Homo sapiens NPAT Protein NPAT [Q14207]

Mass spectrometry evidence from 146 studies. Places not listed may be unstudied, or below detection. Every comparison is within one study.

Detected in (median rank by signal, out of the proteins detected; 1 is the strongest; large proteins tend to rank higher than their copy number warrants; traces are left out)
• Panc 10.05 cells | #650 of 5500 (1 study)
• D283 Med cells | #1600 of 9600 (1 study)
• KBM-7 cells | #2000 of 7500 (1 study)
• NCI-H929 cells | #2300 of 8500 (1 study)
• OCI-Ly1 cells | #2200 of 7900 (1 study)
• JJN-3 cells | #2400 of 8400 (1 study)
• CD4+ T cells | #2300 of 7700 (1 study)
• RC-K8 cells | #2500 of 7800 (1 study)
• KCNR cells | #2800 of 8700 (1 study)
• LM2 cells | #2600 of 7400 (1 study)
• MAST109 cells | #2900 of 8700 (1 study)
• U937 cells | #2900 of 7300 (1 study)
• Mast97 cells | #3200 of 8700 (1 study)
• K029A cells | #2900 of 6600 (1 study)
• SK-N-BE(2) cells (Homo sapiens with Human alphaherpesvirus 3) | #3100 of 5600 (1 study)
• THP-1 cells | #3700 of 7100 (1 study)
• Flp-In T-REx 293 cells | #4000 of 8300 (1 study)
• Merkel cell carcinoma xenograft tumor (Homo sapiens with Mus musculus) | #4600 of 11000 (1 study)
• HEK293T cells | #3900 of 7600 (5 studies, 2800 to 6100)
• MM.1S cells | #4100 of 8300 (1 study)
• HaCaT cells | #3900 of 7500 (2 studies, 2300 to 5500)
• MDA-MB-468 cells | #4100 of 8200 (2 studies, 3800 to 4400)
• OVCAR-8 cells | #3700 of 6600 (1 study)
• naive T cells | #3400 of 5400 (1 study)
• NALM-6 cells | #4200 of 8100 (1 study)
• MIA PaCa-2 cells | #4300 of 7800 (2 studies, 3700 to 4900)
• HT-29 cells | #4300 of 8000 (2 studies, 2500 to 6200)
• TIG-3 cells | #4000 of 6700 (1 study)
• urothelial cells (Homo sapiens with BK polyomavirus) | #4200 of 7500 (1 study)
• RKO cells | #4100 of 7000 (1 study)
• MD55A3 cells | #4300 of 7700 (1 study)
• cultured breast cell line | #4100 of 6900 (1 study)
• SEM cells | #4500 of 8100 (1 study)
• T-REx-293 cells | #4700 of 8900 (1 study)
• MDA-MB-231-LM2 cells | #3700 of 5600 (1 study)
• SNU-C5 cells (Homo sapiens with Escherichia coli) | #4800 of 9100 (1 study)
• 1321N1 cells | #5200 of 11000 (1 study)
• WM239A cells | #4200 of 7200 (1 study)
• urothelial cells | #4400 of 7500 (1 study)
• SNU-C5 cells | #4500 of 8000 (1 study)
• renal proximal tubular epithelial cells (Homo sapiens with BK polyomavirus) | #4400 of 7500 (1 study)
• HaCaT cells (Homo sapiens with Human alphaherpesvirus 1) | #3900 of 5800 (1 study)
• T-ALL cells | #4500 of 7500 (1 study)
• HEK293 cells | #4800 of 8700 (5 studies, 4700 to 5900)
• K562 cells | #4700 of 8100 (5 studies, 4400 to 5900)
• SUM159PT cells | #4500 of 7200 (1 study)
• KYSE-270 cells | #4800 of 8300 (1 study)
• 22Rv1 cells | #4600 of 7300 (1 study)
• renal proximal tubular epithelial cells | #4600 of 7500 (1 study)
• CD34+ hematopoietic stem/progenitor cells | #4400 of 7000 (1 study)
• SW480 cells | #4700 of 7800 (2 studies, 3200 to 6200)
• SU.86.86 cells | #4800 of 7900 (1 study)
• HT-1080 cells | #5100 of 8500 (2 studies, 4800 to 5300)
• SK-MEL-28 cells | #5700 of 11000 (1 study)
• HCT116 cells | #5100 of 8700 (4 studies, 4500 to 5600)
• mesenchymal stem cells | #4600 of 6800 (1 study)
• Huh7 cells | #5300 of 9100 (2 studies, 5000 to 5600)
• embryoid bodies | #4800 of 7200 (1 study)
• MDA-MB-231 cells | #5200 of 8500 (6 studies, 650 to 6400)
• HAP1 cells | #4800 of 7200 (3 studies, 4800 to 5500)
• COR-L24 cells | #5300 of 8500 (1 study)
• HFFF-TERT fibroblasts (Homo sapiens with human cytomegalovirus) | #4900 of 7300 (1 study)
• fibroblasts (Homo sapiens with Human betaherpesvirus 5) | #4800 of 6900 (1 study)
• LS180 cells | #6000 of 11000 (1 study)
• N/TERT-1 keratinocytes | #4800 of 6900 (1 study)
• A375 cells | #5500 of 9000 (1 study)
• Jurkat cells | #5300 of 8400 (3 studies, 2300 to 5800)
• embryonic stem cells | #5500 of 8900 (3 studies, 4500 to 6200)
• U2OS cells | #5300 of 8000 (1 study)
• SH-SY5Y cells | #5700 of 9400 (4 studies, 2200 to 6000)
• BT-20 cells | #5300 of 8100 (1 study)
• induced pluripotent stem cells | #5300 of 7900 (3 studies, 4500 to 5500)
• SW1463 cells | #5500 of 8600 (1 study)
• A549 cells | #5600 of 8600 (2 studies, 4900 to 6300)
• LP-1 cells | #5500 of 8100 (1 study)
• HepG2 cells | #5500 of 8200 (1 study)
• PANC-1 cells | #5500 of 7800 (1 study)
• prostate cancer cells | #6100 of 9600 (1 study)
• OPM-2 cells | #5700 of 8100 (1 study)
• A549 cells (Homo sapiens with Influenza A virus) | #6000 of 8600 (1 study)
• iPSC-derived cardiomyocytes | #6900 of 11000 (1 study)
• kidney tubular epithelial cells | #6400 of 9200 (1 study)

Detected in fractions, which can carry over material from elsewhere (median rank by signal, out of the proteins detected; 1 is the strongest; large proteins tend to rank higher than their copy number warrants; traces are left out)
• Huh7 cells, nucleus | #950 of 4200 (1 study)
• HEK293 cells, chromatin | #1300 of 4500 (1 study)

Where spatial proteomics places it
• high-density nucleosol, including ribosome | HCC827 cells

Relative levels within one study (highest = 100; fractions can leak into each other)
• bone cancer cell lines 100, esophagus cancer cell lines 81, urinary tract cancer cells 80, haematopoietic and lymphoid cancer cell lines 77, down to kidney cancer cell lines 35
• HT-29 cells 100, induced pluripotent stem cells 91, RKO cells 47
• Panc 10.05 cells 100, SW1990 cells 3, MIA PaCa-2 cells 2, HPAC cells 1, down to AsPC-1 cells 1
• fractions of HEK293T cells: microsomes 100, REEP5-positive ER membrane vesicles 40, whole 37
• fractions of HEK293T cells: microsomes 100, whole 41, SEC61b-positive ER membrane vesicles 37

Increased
• EBV infection (4 days) vs uninfected — primary B cells isolated from human peripheral blood and cultured — 1.3x (n=3)
• MG132 vs DMSO in complete medium — human HEK293T cells — 1.6x (n=4)
• MLN4924 vs DMSO in complete medium — human HEK293T cells — 1.7x (n=4)
• MG132 (from 2 h after infection) vs no MG132, in vaccinia virus infection at 12 h — human HFFF-TERT fibroblasts — 1.4x (n=3)
• 6 h (S phase) vs 0 h after release from palbociclib arrest — human hTERT-RPE-1 cells synchronised with palbociclib — 1.5x (n=2)
• 10 h (G2) vs 0 h after release from palbociclib arrest — human hTERT-RPE-1 cells synchronised with palbociclib — 1.5x (n=2)
• 15 h (M/early G1) vs 0 h after release from palbociclib arrest — human hTERT-RPE-1 cells synchronised with palbociclib — 1.5x (n=2)
• iPSC 201B7 vs parental dermal fibroblasts — human induced pluripotent stem cells 201B7 vs human dermal fibroblasts HDF1388 in culture — quantified only in iPSC (n=3)
• large cell neuroendocrine carcinoma vs adenocarcinoma — early-stage non-small cell lung cancer tumours — 1.7x (n=10)
• VZV infection (48 h) vs uninfected — human SK-N-BE2 neuroblastoma cells — 1.9x (n=12)
• VZV infection (22 h) vs uninfected — human SK-N-BE2 neuroblastoma cells — 1.6x (n=4)
• VZV infection (30 h) vs uninfected — human SK-N-BE2 neuroblastoma cells — 2x (n=4)

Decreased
• gefitinib (48 h) vs untreated, both with control siRNA — human A431 epidermoid carcinoma cells — 1.4x (n=3)
• FBL knockdown vs scrambled control, 96 h — cultured human cells — 3.3x (n=3)
• embryoid body differentiation vs undifferentiated stem cells — embryoid bodies differentiated from human HS980 embryonic stem cells vs human HS980 embryonic stem cells — 1.4x (n=3)
• orthochromatic stage vs polychromatophilic stage — FACS-sorted erythroid cells from in vitro differentiation of human CD34+ hematopoietic stem and progenitor cells — 2x (n=4)
• auxin-induced UPF1 depletion (24 h) vs DMSO — human HCT116 cells with auxin-inducible degron-tagged UPF1 — 1.6x (n=4)
• SDHA knockout vs control — human HEK293 cells — 1.8x (n=3)
• hypoxia (1% O2, 1 week) vs normoxia (21% O2) — human HEK293 wild-type cells — 1.6x (n=3)
• cysteine-free medium vs complete medium (24 h) — human HEK293T cells — 1.9x (n=4)
• PHD2 and GSTP1 double knockout vs control — human HT29 colorectal cancer cells — quantified only in Control (n=3)
• Ngn2-induced neurons (18 days) vs hiPSCs — human hiPSC-derived Ngn2-induced neurons vs human hiPSCs — 12x (n=2)
• day 1 vs day 0 of neuronal differentiation — H9 human embryonic stem cells differentiating into induced neurons by NGN2 induction — 1.6x (n=2)
• day 2 vs day 0 of neuronal differentiation — H9 human embryonic stem cells differentiating into induced neurons by NGN2 induction — 2.4x (n=2)
• day 4 vs day 0 of neuronal differentiation — H9 human embryonic stem cells differentiating into induced neurons by NGN2 induction — 3.1x (n=2)
• day 6 vs day 0 of neuronal differentiation — H9 human embryonic stem cells differentiating into induced neurons by NGN2 induction — 3.1x (n=2); this study has 3 more such comparisons
• day 7 of neuronal induction vs undifferentiated iPSCs — human iPSC-derived cells carrying doxycycline-inducible NGN2, cultured feeder-free — quantified only in iPSC (n=3)
• day 14 of neuronal induction vs undifferentiated iPSCs — human iPSC-derived cells carrying doxycycline-inducible NGN2, cultured feeder-free — quantified only in iPSC (n=3)
• day 17 of differentiation vs day 0 — human induced pluripotent stem cells differentiated into keratinocytes in culture — 1.9x (n=5)
• day 3 of neuronal differentiation vs undifferentiated iPSCs — human KOLF2.1J iPSCs differentiated into neurons in culture — 2x (n=5)
• day 11 of differentiation vs day 0 iPSCs — human Ff-I01 iPSCs differentiated into hepatocyte-like cells in 2D culture — 1.5x (n=3)
• day 21 of differentiation vs day 0 iPSCs — human Ff-I01 iPSCs differentiated into hepatocyte-like cells in 2D culture — 2.2x (n=3)
• heat shock (0 h recovery) vs mock shock — NP-40-soluble proteins of human K562 cells — 1.8x (n=3)
• heat shock (1 h recovery) vs mock shock — NP-40-soluble proteins of human K562 cells — 1.8x (n=3)
• heat shock (2 h recovery) vs mock shock — NP-40-soluble proteins of human K562 cells — 1.6x (n=3)
• differentiation day 1 (24 h) vs proliferating myoblasts (day -1) — immortalized human KM155C25 skeletal muscle satellite cells — 1.5x (n=3)
• differentiation day 2 (48 h) vs proliferating myoblasts (day -1) — immortalized human KM155C25 skeletal muscle satellite cells — 1.8x (n=3)
• differentiation day 3 (72 h) vs proliferating myoblasts (day -1) — immortalized human KM155C25 skeletal muscle satellite cells — 1.9x (n=3)
• differentiation day 4 (96 h) vs proliferating myoblasts (day -1) — immortalized human KM155C25 skeletal muscle satellite cells — 1.9x (n=3)
• palbociclib (7 days) vs DMSO, in serum-containing medium — human MDA-MB-231 breast cancer cells — 1.7x (n=2)
• palbociclib (7 days) vs DMSO, serum-free medium for the last 24 h — human MDA-MB-231 breast cancer cells — 1.7x (n=3)
• palbociclib (24 h) vs DMSO — human MM.1S multiple myeloma cells — 1.5x (n=2)
• YKL-06-102 (24 h) vs DMSO — human MM.1S multiple myeloma cells — 1.4x (n=2)
• ALKAL2 with lorlatinib vs ALKAL2 alone, 24 h — human NB1 neuroblastoma cells — 1.4x (n=2)
• wheldone (1 µM, 24 h) vs DMSO — human OV231 ovarian cancer cells — 1.6x (n=3)
• RMC-7977 (24 h) vs DMSO — human PANC-1 pancreatic cancer cells — 1.5x (n=3)
• RMC-7977 (168 h) vs DMSO — human PANC-1 pancreatic cancer cells — 1.5x (n=3)
• 5 uM brequinar (24 h) vs DMSO — human PaTu-8988T pancreatic cancer cells — 1.5x (n=3)
• differentiation for 10 days vs undifferentiated, wild type — human SH-SY5Y neuroblastoma cells — 3.2x (n=3)
• CDS2 knockout vs control sgRNA — human SK-MEL-2 melanoma cells — 1.6x (n=4)
• hypoxia vs normoxia, both at pH 6.4 — human SW1222 colorectal cancer cells — 3.4x (n=3)
• acidic pH 6.4 vs pH 7.4, both in hypoxia — human SW1222 colorectal cancer cells — 2.4x (n=3)
• MVA infection (12 h) vs mock-infected (12 h) — PMA-differentiated human THP-1 macrophages — 1.4x (n=2)

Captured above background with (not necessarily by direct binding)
• ARNTL pull-down vs IgG, enzalutamide-resistant 42D cells — RIME pull-downs from human 42D enzalutamide-resistant prostate cancer cells — quantified only in ARNTL 42D (n=4)
• p62 pull-down vs IgG control, untreated cells — anti-p62 immunoprecipitates from human A549 cells vs IgG control immunoprecipitates from human A549 cells — 11x (n=4)
• BirA*-FTO pull-down vs NLS-BirA* — streptavidin BioID pull-downs from human HEK293 T-REx Flp-In cells — 2.1x (n=4)
• BirA-ADAR1 p110 EAA mutant vs BirA-GFP, both poly(I:C) treated — BioID proximity-labeling pull-downs from human Flp-In T-REx 293 cells — quantified only in p110 EAA poly(I:C) (n=3)
• anti-IGF2BP3 pull-down vs control IgG, DMSO vehicle — anti-IGF2BP3 or control IgG immunoprecipitates from human HCT116 cells — quantified only in IGF2BP3 DMSO (n=3)
• anti-IGF2BP3 pull-down vs control IgG, tunicamycin — anti-IGF2BP3 or control IgG immunoprecipitates from human HCT116 cells — quantified only in IGF2BP3 tunicamycin (n=3)
• anti-IGF2BP3 pull-down with RNase wash vs control IgG, DMSO vehicle — anti-IGF2BP3 or control IgG immunoprecipitates from human HCT116 cells — quantified only in IGF2BP3 DMSO RNase (n=3)
• anti-CCT3 IP vs mock IgG IP, nuclear fraction — pull-downs from the nuclear fraction of DSP-crosslinked human HEK293-F cells — quantified only in nucleus CCT3 (n=4)
• BirA*-LSD1 pull-down vs BirA*-NLS — streptavidin pull-downs from human HEK293T cells transiently expressing BirA* fusion proteins — 2.3x (n=3)
• HDAC1-BirA* pull-down vs BirA*-NLS — streptavidin pull-downs from human HEK293T cells transiently expressing BirA* fusion proteins — 3.3x (n=3)
• BirA*-CoREST1 pull-down vs BirA*-NLS — streptavidin pull-downs from human HEK293T cells transiently expressing BirA* fusion proteins — 4.7x (n=3)
• BirA*-PHF21A pull-down vs BirA*-NLS — streptavidin pull-downs from human HEK293T cells transiently expressing BirA* fusion proteins — 7.6x (n=3)
• TTP zinc-finger mutant-APEX2 pull-down vs GFP-APEX2 control — streptavidin pull-downs of APEX2-labelled proteins from doxycycline-induced human HEK293T cells expressing APEX2 fusion constructs — 2.1x (n=3)
• TurboID-TRIM52 pull-down vs TurboID-EGFP pull-down, both untreated — streptavidin pull-downs of biotinylated proteins from human RKO cells expressing TurboID-TRIM52 vs streptavidin pull-downs of biotinylated proteins from human RKO cells expressing TurboID-EGFP — 13x (n=3)
• Flag-Tet2CD pull-down vs empty vector pull-down — anti-FLAG pull-downs from human SW620 colon cancer cells — quantified only in SW620 Tet2CD (n=3, technical repeats)
• NS5 BioID vs negative control — BioID proximity-labelled proteins from human T-REx HEK293 cells — 4x (n=4)
• TurboID-PML wild type vs TurboID alone, both with arsenic trioxide — streptavidin pull-downs from human U2OS cell lines stably expressing TurboID constructs — quantified only in PML WT ATO (n=3)
• TRF2 ChIP vs IgG ChIP — anti-telomere-factor ChIP pull-downs of crosslinked chromatin from human U2OS cells — quantified only in TRF2 ChIP (n=4)
• TRF2 ChIP vs IgG ChIP — anti-TRF2 ChIP from crosslinked human U2OS cells vs anti-IgG ChIP from crosslinked human U2OS cells — quantified only in TRF2 ChIP (n=4)

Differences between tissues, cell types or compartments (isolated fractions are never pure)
• nucleus vs cytosol, resting cells — Homo sapiens CD4+ T cells — 6.7x higher (n=3)
• nuclear fraction vs cytoplasmic fraction — Homo sapiens HEK293F cells — quantified only in nucleus input (n=4)
• microsomes vs cell lysate — human HEK293T cells expressing cleavable epitope-tagged REEP5 — 2.2x higher (n=3)
• microsomes vs cell lysate — human HEK293T cells expressing cleavable epitope-tagged SEC61b — 2.3x higher (n=3)
• RKO cells vs iPSCs — Homo sapiens — 1.9x lower (n=3)

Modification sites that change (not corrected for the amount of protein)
• K1030 acetylation (Q14207): MS-275 (3 µM, 24 h) vs untreated — human HAP1 cells — 1.5x lower (n=3)
• K1082 acetylation (Q14207): MS-275 (3 µM, 24 h) vs untreated — human HAP1 cells — 1.4x lower (n=3)
• K1108 acetylation (Q14207): MS-275 (3 µM, 24 h) vs untreated — human HAP1 cells — 1.5x lower (n=3)
• K1108 acetylation (Q14207): HDAC3 knockout with catalytically inactive HDAC3 vs wild type — human HAP1 cells — 1.5x higher (n=3)
• K1148 acetylation (Q14207): MS-275 (3 µM, 24 h) vs untreated — human HAP1 cells — 1.3x lower (n=3)
• K242 acetylation (Q14207): MS-275 (3 µM, 24 h) vs untreated — human HAP1 cells — 1.6x lower (n=3)
• K252 acetylation (Q14207): MS-275 (3 µM, 24 h) vs untreated — human HAP1 cells — 1.6x lower (n=3)
• K262 acetylation (Q14207): MS-275 (3 µM, 24 h) vs untreated — human HAP1 cells — 1.3x lower (n=3)
• K429 acetylation (Q14207): MS-275 (3 µM, 6 h) vs untreated — human HAP1 cells — 1.5x lower (n=3)
• K429 acetylation (Q14207): MS-275 (3 µM, 24 h) vs untreated — human HAP1 cells — 1.9x lower (n=3)
• K429 acetylation (Q14207): KANSL2 knockout vs wild type — human JJN3 multiple myeloma cells — 1.5x higher (n=4)
• K429 acetylation (Q14207): KANSL2 overexpression vs empty-vector control — human NCI-H929 multiple myeloma cells — 1.6x higher (n=4)
• K546 acetylation (Q14207): MS-275 (3 µM, 24 h) vs untreated — human HAP1 cells — 1.7x higher (n=3)
• K546 acetylation (Q14207): HDAC3 knockout with catalytically inactive HDAC3 vs wild type — human HAP1 cells — 1.6x higher (n=3)
• S102 phosphorylation (Q14207): DYRK1A(WT)-SFB overexpression vs parental — human RPE-1 retinal pigment epithelial cells — 2.1x higher (n=4)
• S102 phosphorylation (Q14207): kinase-dead DYRK1A(K188R)-SFB vs wild-type DYRK1A-SFB overexpression — human RPE-1 retinal pigment epithelial cells — 1.7x lower (n=4)
• S1296 phosphorylation (Q14207): 30 min anti-IgM stimulation vs unstimulated, both with DMSO solvent — human BL-2 Burkitt lymphoma cells — 2.8x higher (n=2)
• S1296 phosphorylation (Q14207): MRTX1257 (24 h) vs DMSO — human NCI-H358 lung cancer cells — 2.4x lower (n=4)
• S1296 phosphorylation (Q14207): 10% serum (10 min) vs untreated — human HaCaT cells — 7.4x higher (n=4)
• S1296 phosphorylation (Q14207): activation for 15 min vs unstimulated — human Jurkat T cells — 3.9x higher (n=3)
• S1296 phosphorylation (Q14207): EGF 5 nM (10 min) vs unstimulated in TAMR cells — human MCF7 breast cancer cells — 5.3x higher (n=3)
• S1296 phosphorylation (Q14207): MRTX1257 (24 h) vs DMSO — human MIA PaCa-2 pancreatic cancer cells — 1.7x lower (n=4)
• S1296 phosphorylation (Q14207): cisplatin for 24 h vs untreated, V5-CT45 cells — human OVCAR5 ovarian cancer cells — quantified only in CT45 cisplatin 24h (n=4)
• S1296 phosphorylation (Q14207): vvDD-IL2 vaccinia virus infection vs mock — human PANC-1 pancreatic carcinoma cells — 1.7x higher (n=4)
• S1296 phosphorylation (Q14207): DYRK1B-SFB overexpression (doxycycline, 36 h) vs DYRK1B control line — human RPE1 epithelial cells — 3.5x lower (n=2)
• S1296 phosphorylation (Q14207): LB-100 (4 µM, 12 h) vs untreated — human SW-480 colorectal adenocarcinoma cells — 2.7x higher (n=4)
• S1299 phosphorylation (Q14207): 30 min anti-IgM stimulation vs unstimulated, both with DMSO solvent — human BL-2 Burkitt lymphoma cells — 3.1x higher (n=2)
• S1299 phosphorylation (Q14207): USP7 inhibitor (2 h) vs untreated — human retinal pigment epithelial cells — 1.4x higher (n=3)
• S1299 phosphorylation (Q14207): USP7 inhibitor (4 h) vs untreated — human retinal pigment epithelial cells — 1.6x higher (n=2)
• S207 phosphorylation (Q14207): hypoxia and glucose deprivation vs normoxia and glucose-replete — human 5637 bladder cancer cells — 1.9x lower (n=3)
• S207 phosphorylation (Q14207): orthochromatic stage vs polychromatophilic stage — FACS-sorted erythroid cells from in vitro differentiation of human CD34+ hematopoietic stem and progenitor cells — 3.6x lower (n=4)
• S207 phosphorylation (Q14207): DYRK1A(WT)-SFB overexpression vs parental — human RPE-1 retinal pigment epithelial cells — 2.9x lower (n=4)
• S207 phosphorylation (Q14207): kinase-dead DYRK1A(K188R)-SFB vs wild-type DYRK1A-SFB overexpression — human RPE-1 retinal pigment epithelial cells — 2x higher (n=4)
• S554 phosphorylation (Q14207): 10% serum (10 min) vs untreated — human HaCaT cells — 3.3x higher (n=4)
• S554 phosphorylation (Q14207): PIM3 overexpression vs control — human liver cancer cells — 1.7x higher (n=3)
• S554 phosphorylation (Q14207): vvDD-IL2 vaccinia virus infection vs mock — human PANC-1 pancreatic carcinoma cells — 2.7x higher (n=4)
• S641 phosphorylation (Q14207): additional 10% serum (10 min) vs untreated — human SU-DHL-4 cells — 5.3x higher (n=4)
• T1270 phosphorylation (Q14207): 30 min anti-IgM stimulation vs unstimulated, both with DMSO solvent — human BL-2 Burkitt lymphoma cells — 1.9x lower (n=2)
• T1270 phosphorylation (Q14207): 8 days vs 0 min of differentiation — human pluripotent stem cells differentiating into cerebral organoids — 1.8x lower (n=4)
• T1350 phosphorylation (Q14207): 8 days vs 0 min of differentiation — human pluripotent stem cells differentiating into cerebral organoids — 1.8x lower (n=4)